== I79_025952 ATP-dependent RNA helicase DHX8, Cricetulus griseus ==

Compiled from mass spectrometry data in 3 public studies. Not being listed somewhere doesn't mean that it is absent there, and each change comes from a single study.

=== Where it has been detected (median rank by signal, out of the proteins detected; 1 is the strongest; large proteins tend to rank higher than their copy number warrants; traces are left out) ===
  CHO-K1 cells | #1400 of 4400 (3 studies, 720 to 1700)
  CHO-K1GS cells | #2800 of 4700 (1 study)

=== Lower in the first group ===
  stationary phase (168 h) vs exponential growth phase (96 h) — non-antibody-producing CHO-K1GS cells grown in shake-flask culture — 1.6x (n=4)